Title: LOC100512448 (Histone H2A), Sus scrofa [F2Z5P1]

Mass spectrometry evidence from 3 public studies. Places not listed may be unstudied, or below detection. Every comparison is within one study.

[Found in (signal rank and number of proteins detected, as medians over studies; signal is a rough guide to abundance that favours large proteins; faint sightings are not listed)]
  granulosa cells | rank 300 of 4300 (1 study)
  pituitary gland | rank 2700 of 6400 (1 study)

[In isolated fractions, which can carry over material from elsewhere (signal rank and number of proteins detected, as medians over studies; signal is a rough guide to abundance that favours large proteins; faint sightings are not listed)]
  stomach, decellularized extracellular matrix | rank 91 of 310 (1 study)